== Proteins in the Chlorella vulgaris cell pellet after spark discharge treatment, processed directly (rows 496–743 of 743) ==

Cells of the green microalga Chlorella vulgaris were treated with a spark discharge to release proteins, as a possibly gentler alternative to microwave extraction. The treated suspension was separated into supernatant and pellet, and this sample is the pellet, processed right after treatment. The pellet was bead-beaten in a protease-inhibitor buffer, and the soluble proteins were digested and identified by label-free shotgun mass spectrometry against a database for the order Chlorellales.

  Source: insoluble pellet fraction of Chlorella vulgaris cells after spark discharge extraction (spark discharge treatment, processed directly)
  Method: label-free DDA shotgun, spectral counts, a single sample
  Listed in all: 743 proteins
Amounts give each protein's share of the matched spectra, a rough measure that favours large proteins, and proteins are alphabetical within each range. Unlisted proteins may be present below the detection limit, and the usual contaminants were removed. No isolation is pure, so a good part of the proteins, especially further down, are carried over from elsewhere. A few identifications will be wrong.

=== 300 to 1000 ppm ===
gene,accession,name
accD,P56293,"Acetyl-coenzyme A carboxylase carboxyl transferase subunit beta, chloroplastic"
atpE,P32979,"ATP synthase epsilon chain, chloroplastic"
D9Q98_000054,A0A9D4TXG4,Kinesin-like calmodulin-binding protein
D9Q98_000127,A0A9D4Z1J4,Enoyl reductase (ER) domain-containing protein
D9Q98_000470,A0A9D4TYE0,Transaldolase
D9Q98_000579,A0A9D4TYJ7,Protein FAM136A
D9Q98_000615,A0A9D4TYM8,Uncharacterized protein
D9Q98_000648,A0A9D4TZN3,t-SNARE coiled-coil homology domain-containing protein
D9Q98_000669,A0A9D4Z251,Proteasome subunit alpha type
D9Q98_000681,A0A9D4TYI6,Carbonyl reductase
D9Q98_000813,A0A9D4TYR1,non-specific serine/threonine protein kinase
D9Q98_000823,A0A9D4U010,3-hydroxyacyl-[acyl-carrier-protein] dehydratase
D9Q98_000845,A0A9D4Z210,rRNA 2'-O-methyltransferase fibrillarin
D9Q98_000867,A0A9D4U043,Large ribosomal subunit protein uL6 alpha-beta domain-containing protein
D9Q98_000997,A0A9D4TZT3,Ribosomal protein S21
D9Q98_001078,A0A9D4TZI9,GrpE protein homolog
D9Q98_001152,A0A9D4TZN4,Peptidyl-prolyl cis-trans isomerase
D9Q98_001253,A0A9D4Z3D5,DUF1499 domain-containing protein
D9Q98_001303,A0A9D4U092,Proteasome subunit alpha type-3
D9Q98_001322,A0A9D4Z1Z7,60S ribosomal protein L13a
D9Q98_001357,A0A9D4TZX0,thioredoxin-dependent peroxiredoxin
D9Q98_001394,A0A9D4U009,Uncharacterized protein
D9Q98_001625,A0A9D4TVA9,Peptide-methionine (R)-S-oxide reductase
D9Q98_001740,A0A9D4TWB2,Uncharacterized protein
D9Q98_001884,A0A9D4Z077,K Homology domain-containing protein
D9Q98_002064,A0A9D4Z0W6,Uncharacterized protein
D9Q98_002118,A0A9D4TVP3,Clp R domain-containing protein
D9Q98_002137,A0A9D4YZZ4,Uncharacterized protein
D9Q98_002208,A0A9D4TVY1,Uncharacterized protein
D9Q98_002213,A0A9D4Z0I4,Large ribosomal subunit protein bL9c
D9Q98_002214,A0A9D4Z116,Nascent polypeptide-associated complex subunit alpha-like UBA domain-containing protein
D9Q98_002267,A0A9D4Z0S0,Uncharacterized protein
D9Q98_002367,A0A9D4TW49,Glucosidase 2 subunit beta
D9Q98_002381,A0A9D4TWB0,"Probable N-acetyl-gamma-glutamyl-phosphate reductase, chloroplastic"
D9Q98_002529,A0A9D4YYX5,Small ribosomal subunit protein uS7 domain-containing protein
D9Q98_002565,A0A9D4TTZ5,Ribosomal protein eL8/eL30/eS12/Gadd45 domain-containing protein
D9Q98_002567,A0A9D4TTK8,Uncharacterized protein
D9Q98_002700,A0A9D4YZD2,Protein kinase domain-containing protein
D9Q98_002864,A0A9D4TU68,serine--tRNA ligase
D9Q98_003009,A0A9D4TVT0,Uncharacterized protein
D9Q98_003106,A0A9D4TS44,Uncharacterized protein
D9Q98_003349,A0A9D4TSV9,WW domain-containing protein
D9Q98_003367,A0A9D4TSR0,Uncharacterized protein
D9Q98_003813,A0A9D4YYF5,Uncharacterized protein
D9Q98_003918,A0A9D4TRB4,Transaldolase
D9Q98_004147,A0A9D4TRE5,PDZ domain-containing protein
D9Q98_004163,A0A9D4TSP1,"Porphobilinogen deaminase, chloroplastic"
D9Q98_004223,A0A9D4TRH0,60S ribosomal protein L13
D9Q98_004345,A0A9D4YXU4,Small nuclear ribonucleoprotein E
D9Q98_004375,A0A9D4TPR3,Protein TIC 20
D9Q98_004405,A0A9D4TPS7,Tubulin beta chain
D9Q98_004605,A0A9D4TQ01,PGR5
D9Q98_004620,A0A9D4TPZ5,Complex 1 LYR protein domain-containing protein
D9Q98_004679,A0A9D4TQD7,Uncharacterized protein
D9Q98_004687,A0A9D4YXR6,NADH dehydrogenase [ubiquinone] iron-sulfur protein 5
D9Q98_004722,A0A9D4TQ92,Uncharacterized protein
D9Q98_004811,A0A9D4YWL3,Uncharacterized protein
D9Q98_004865,A0A9D4TNF7,Uncharacterized protein
D9Q98_004867,A0A9D4YWF8,Trafficking protein particle complex subunit
D9Q98_005030,A0A9D4YWL4,PsbP C-terminal domain-containing protein
D9Q98_005045,A0A9D4YWL6,Plasma membrane ATPase
D9Q98_005314,A0A9D4TP73,Uncharacterized protein
D9Q98_005331,A0A9D4YVR6,Corrinoid adenosyltransferase MMAB
D9Q98_005430,A0A9D4TM47,ABC transporter domain-containing protein
D9Q98_005442,A0A9D4TM90,Crossover junction endonuclease MUS81-like HHH domain-containing protein
D9Q98_005498,A0A9D4TM56,Uncharacterized protein
D9Q98_005581,A0A9D4TMA4,Limiting CO2-inducible protein B/C beta carbonyic anhydrase domain-containing protein
D9Q98_005619,A0A9D4YW43,Cytochrome c oxidase subunit 5C
D9Q98_005627,A0A9D4TMF6,Lipoxygenase
D9Q98_005656,A0A9D4TMH3,Uncharacterized protein
D9Q98_005786,A0A9D4TMI7,alanine--glyoxylate transaminase
D9Q98_005879,A0A9D4TXN9,Alpha-amylase
D9Q98_005939,A0A9D4TXS7,Small ubiquitin-related modifier
D9Q98_006124,A0A9D4Z0K5,CreA protein
D9Q98_006213,A0A9D4TX83,fumarate hydratase
D9Q98_006322,A0A9D4TK63,Thiamine pyrimidine synthase
D9Q98_006413,A0A9D4TK61,glutathione transferase
D9Q98_006466,A0A9D4YV20,40S ribosomal protein S17
D9Q98_006537,A0A9D4TKN0,Uracil-DNA glycosylase
D9Q98_006609,A0A9D4TKH6,FAD-binding FR-type domain-containing protein
D9Q98_006630,A0A9D4TKN8,HTH La-type RNA-binding domain-containing protein
D9Q98_006743,A0A9D4TKW0,MI domain-containing protein
D9Q98_006744,A0A9D4TKR6,Uncharacterized protein
D9Q98_006850,A0A9D4YUP1,RRM domain-containing protein
D9Q98_007044,A0A9D4TJB4,MSP domain-containing protein
D9Q98_007053,A0A9D4YUV2,Uncharacterized protein
D9Q98_007080,A0A9D4YUN0,Glutathione reductase
D9Q98_007250,A0A9D4TKY1,aspartate-semialdehyde dehydrogenase
D9Q98_007335,A0A9D4TL06,Uncharacterized protein
D9Q98_007361,A0A9D4TLA5,Uncharacterized protein
D9Q98_007466,A0A9D4TLF7,S1 motif domain-containing protein
D9Q98_007542,A0A9D4TLK6,C2 domain-containing protein
D9Q98_007687,A0A9D4THA7,Uncharacterized protein
D9Q98_007776,A0A9D4THG7,Pirin
D9Q98_007966,A0A9D4YTN9,Uncharacterized protein
D9Q98_008038,A0A9D4TI61,Glutathione peroxidase
D9Q98_008140,A0A9D4TG01,Apple domain-containing protein
D9Q98_008372,A0A9D4TGF4,Aminotransferase class I/classII large domain-containing protein
D9Q98_008522,A0A9D4TIB3,EF-hand domain-containing protein
D9Q98_008532,A0A9D4TI92,Eukaryotic translation initiation factor 3 30 kDa subunit
D9Q98_008539,A0A9D4TI97,Protein kinase domain-containing protein
D9Q98_008570,A0A9D4YTV1,UTP--glucose-1-phosphate uridylyltransferase
D9Q98_008574,A0A9D4YUC8,60S ribosomal protein L12
D9Q98_008765,A0A9D4TIJ9,fructose-bisphosphatase
D9Q98_008785,A0A9D4TIM8,Uncharacterized protein
D9Q98_008793,A0A9D4TIS4,Uncharacterized protein
D9Q98_008815,A0A9D4YU37,Uncharacterized protein
D9Q98_008914,A0A9D4TGW2,Limiting CO2-inducible protein B/C beta carbonyic anhydrase domain-containing protein
D9Q98_008936,A0A9D4TGY2,Epidermal growth factor receptor substrate 15
D9Q98_009071,A0A9D4TH28,Peptide-methionine (R)-S-oxide reductase
D9Q98_009088,A0A9D4TH52,Vacuolar ATP synthase subunit E
D9Q98_009269,A0A9D4TP45,Iron-sulfur cluster biosynthesis family
D9Q98_009517,A0A9D4TFD8,Protein kinase domain-containing protein
D9Q98_009610,A0A9D4YT01,RNA-binding protein 8A
D9Q98_009630,A0A9D4TFM1,MI domain-containing protein
D9Q98_010174,A0A9D4YWG0,Apple domain-containing protein
D9Q98_010198,A0A9D4TN84,Uncharacterized protein
D9Q98_010199,A0A9D4TMY2,Uncharacterized protein
D9Q98_010456,A0A9D4TS16,40S ribosomal protein S8
D9Q98_010465,A0A9D4TRU7,Uncharacterized protein
D9Q98_010563,A0A9D4TQD3,Lipoyl-binding domain-containing protein
D9Q98_010587,A0A9D4YXY3,Uncharacterized protein
D9Q98_010638,A0A9D4TEI8,26S proteasome complex subunit SEM1

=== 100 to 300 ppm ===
gene,protein id,description
D9Q98_000057,A0A9D4Z199,monodehydroascorbate reductase (NADH)
D9Q98_000109,A0A9D4TXJ1,TPM domain-containing protein
D9Q98_000121,A0A9D4TYP1,Uncharacterized protein
D9Q98_000325,A0A9D4TYV2,Uncharacterized protein
D9Q98_000382,A0A9D4TY50,V-type proton ATPase subunit C
D9Q98_000573,A0A9D4TYM6,Uncharacterized protein
D9Q98_000691,A0A9D4TYW3,Uncharacterized protein
D9Q98_000755,A0A9D4TYN1,Uncharacterized protein
D9Q98_000923,A0A9D4TZK7,"NADH dehydrogenase [ubiquinone] flavoprotein 2, mitochondrial"
D9Q98_000954,A0A9D4U0D2,Uncharacterized protein
D9Q98_001252,A0A9D4Z2G1,DUF3054 domain-containing protein
D9Q98_001363,A0A9D4TZR0,Aspartate aminotransferase
D9Q98_001397,A0A9D4Z215,Septin-type G domain-containing protein
D9Q98_001402,A0A9D4U0P0,Late embryogenesis abundant protein
D9Q98_001584,A0A9D4TUV4,Uncharacterized protein
D9Q98_001618,A0A9D4Z054,Phosphatidylethanolamine-binding protein
D9Q98_001633,A0A9D4Z055,Glucosamine 6-phosphate N-acetyltransferase
D9Q98_001636,A0A9D4YZZ5,SAP domain-containing protein
D9Q98_001705,A0A9D4Z0I6,Pyruvate dehydrogenase E1 component subunit beta
D9Q98_001708,A0A9D4TVG5,Dihydrolipoyl dehydrogenase
D9Q98_001714,A0A9D4TUV5,Uncharacterized protein
D9Q98_001820,A0A9D4TV95,LsmAD domain-containing protein
D9Q98_001954,A0A9D4TVC2,Uncharacterized protein
D9Q98_002016,A0A9D4Z0I2,SKI-interacting protein SKIP SNW domain-containing protein
D9Q98_002025,A0A9D4TWU6,Uncharacterized protein
D9Q98_002141,A0A9D4TVT2,Formamidase
D9Q98_002164,A0A9D4TVV2,NAD-dependent epimerase/dehydratase domain-containing protein
D9Q98_002239,A0A9D4Z026,RRM domain-containing protein
D9Q98_002263,A0A9D4TVY2,6-phosphogluconolactonase
D9Q98_002281,A0A9D4TW85,PPIase cyclophilin-type domain-containing protein
D9Q98_002351,A0A9D4TW90,Calreticulin
D9Q98_002371,A0A9D4Z0W0,KOW domain-containing protein
D9Q98_002574,A0A9D4YZE6,NAD(P)-binding domain-containing protein
D9Q98_002613,A0A9D4TTV1,Uncharacterized protein
D9Q98_002833,A0A9D4TUM3,60S ribosomal protein L35a
D9Q98_002889,A0A9D4TUL5,Pyruvate kinase
D9Q98_002891,A0A9D4TUE8,Coatomer subunit zeta
D9Q98_002976,A0A9D4TUH4,Large ribosomal subunit protein uL15/eL18 domain-containing protein
D9Q98_003079,A0A9D4TUP9,Glutamine synthetase
D9Q98_003381,A0A9D4TTW0,Enoyl reductase (ER) domain-containing protein
D9Q98_003441,A0A9D4TST4,"Carbamoyl phosphate synthase small chain, chloroplastic"
D9Q98_003508,A0A9D4YZ09,Uncharacterized protein
D9Q98_003531,A0A9D4TSS2,"Geranylgeranyl diphosphate reductase, chloroplastic"
D9Q98_003559,A0A9D4TT15,Uncharacterized protein
D9Q98_003618,A0A9D4TSX7,STI1 domain-containing protein
D9Q98_003731,A0A9D4TTN4,t-SNARE coiled-coil homology domain-containing protein
D9Q98_003775,A0A9D4TQX3,dihydroxy-acid dehydratase
D9Q98_003788,A0A9D4TQU2,Peptidase M16C associated domain-containing protein
D9Q98_003912,A0A9D4YXW5,acetylglutamate kinase
D9Q98_003945,A0A9D4TR16,Band 7 domain-containing protein
D9Q98_004159,A0A9D4TRB9,Uncharacterized protein
D9Q98_004162,A0A9D4TRS4,Uncharacterized protein
D9Q98_004184,A0A9D4YYE1,Large ribosomal subunit protein uL3c
D9Q98_004202,A0A9D4TRE9,t-SNARE coiled-coil homology domain-containing protein
D9Q98_004329,A0A9D4YX71,Glucose-6-phosphate isomerase
D9Q98_004390,A0A9D4TPS0,RNA helicase
D9Q98_004630,A0A9D4YXP5,"20 kDa chaperonin, chloroplastic"
D9Q98_004763,A0A9D4TQC1,CBM20 domain-containing protein
D9Q98_004864,A0A9D4TN15,Uncharacterized protein
D9Q98_004897,A0A9D4YWH0,DNA/RNA-binding protein Alba-like domain-containing protein
D9Q98_005035,A0A9D4TNB9,Band 7 domain-containing protein
D9Q98_005099,A0A9D4TPT1,Histone deacetylase interacting domain-containing protein
D9Q98_005409,A0A9D4TM13,"Elongation factor G, mitochondrial"
D9Q98_005525,A0A9D4TLZ0,Rubredoxin-like domain-containing protein
D9Q98_005629,A0A9D4TMB8,NmrA-like domain-containing protein
D9Q98_005674,A0A9D4TME1,Uncharacterized protein
D9Q98_005760,A0A9D4TNC1,CBS domain-containing protein
D9Q98_005804,A0A9D4TXJ6,RNA helicase
D9Q98_005816,A0A9D4TWI1,Uncharacterized protein
D9Q98_005842,A0A9D4Z0Q7,Sm domain-containing protein
D9Q98_006027,A0A9D4TXB7,dihydrolipoyllysine-residue succinyltransferase
D9Q98_006072,A0A9D4TX72,Uncharacterized protein
D9Q98_006095,A0A9D4Z0J5,NADH:ubiquinone oxidoreductase intermediate-associated protein 30 domain-containing protein
D9Q98_006284,A0A9D4Z149,Malonyl-CoA:ACP transacylase (MAT) domain-containing protein
D9Q98_006340,A0A9D4YV82,Uncharacterized protein
D9Q98_006383,A0A9D4YV93,Myb-like domain-containing protein
D9Q98_006506,A0A9D4TKL5,UspA domain-containing protein
D9Q98_006641,A0A9D4YV69,60S acidic ribosomal protein P0
D9Q98_006872,A0A9D4TJ16,Uncharacterized protein
D9Q98_006892,A0A9D4YUH9,Uncharacterized protein
D9Q98_006949,A0A9D4TJB1,plastoquinol--plastocyanin reductase
D9Q98_006958,A0A9D4TJ55,peptidylprolyl isomerase
D9Q98_007010,A0A9D4YUR7,AMP-dependent synthetase/ligase domain-containing protein
D9Q98_007176,A0A9D4TJN2,Uncharacterized protein
D9Q98_007315,A0A9D4YVR7,Protein kinase domain-containing protein
D9Q98_007337,A0A9D4TL18,Rhodanese domain-containing protein
D9Q98_007364,A0A9D4TLE2,NADP-dependent oxidoreductase domain-containing protein
D9Q98_007423,A0A9D4TM28,Carboxypeptidase
D9Q98_007476,A0A9D4YVM9,Pre-mRNA-splicing factor SPF27
D9Q98_007527,A0A9D4TLJ6,PsbP C-terminal domain-containing protein
D9Q98_007559,A0A9D4TLJ7,AAA+ ATPase domain-containing protein
D9Q98_007596,A0A9D4YW14,T-complex protein 1 subunit alpha
D9Q98_007625,A0A9D4TLR0,KOW domain-containing protein
D9Q98_007705,A0A9D4YTM5,Uncharacterized protein
D9Q98_007782,A0A9D4YU03,CCT-beta
D9Q98_007926,A0A9D4YU02,"30S ribosomal protein 3, chloroplastic"
D9Q98_007948,A0A9D4TI05,Alfin N-terminal domain-containing protein
D9Q98_007999,A0A9D4YU27,Phosphoribulokinase
D9Q98_008091,A0A9D4YSS0,Chromo domain-containing protein
D9Q98_008120,A0A9D4YST0,NAD(P)-binding domain-containing protein
D9Q98_008171,A0A9D4TG75,Uncharacterized protein
D9Q98_008183,A0A9D4TG56,Uncharacterized protein
D9Q98_008328,A0A9D4TGC0,Uncharacterized protein
D9Q98_008360,A0A9D4TGH1,40S ribosomal protein S12
D9Q98_008515,A0A9D4YU59,Plastid lipid-associated protein/fibrillin conserved domain-containing protein
D9Q98_008555,A0A9D4YTU6,PsbP C-terminal domain-containing protein
D9Q98_008643,A0A9D4YTX6,60S ribosomal protein L8
D9Q98_008671,A0A9D4YTY5,Rhodanese domain-containing protein
D9Q98_008716,A0A9D4YU00,NAD-dependent epimerase/dehydratase domain-containing protein
D9Q98_008805,A0A9D4YUK8,Homoserine kinase
D9Q98_008870,A0A9D4TIZ7,Proteasome subunit alpha type
D9Q98_008935,A0A9D4TGU9,26S proteasome non-ATPase regulatory subunit 2 homolog
D9Q98_009253,A0A9D4YX29,Nitrate transporter
D9Q98_009444,A0A9D4TF75,EF-hand domain-containing protein
D9Q98_009489,A0A9D4TFC1,Pyruvate dehydrogenase E1 component subunit alpha
D9Q98_009554,A0A9D4TFE6,Chalcone-flavonone isomerase family protein
D9Q98_009595,A0A9D4YSM5,"2,4-dienoyl-CoA reductase [(3E)-enoyl-CoA-producing]"
D9Q98_009604,A0A9D4TFK3,Uncharacterized protein
D9Q98_009626,A0A9D4TFG7,Adenylyl-sulfate kinase
D9Q98_010004,A0A9D4TFT6,Major facilitator superfamily (MFS) profile domain-containing protein
D9Q98_010021,A0A9D4TFV6,ATP-dependent Clp protease proteolytic subunit
D9Q98_010218,A0A9D4TJS7,WLM domain-containing protein
D9Q98_010276,A0A9D4TJU1,glutathione dehydrogenase (ascorbate)
minD,P56346,Putative septum site-determining protein MinD
rpl23,P56368,Large ribosomal subunit protein uL23c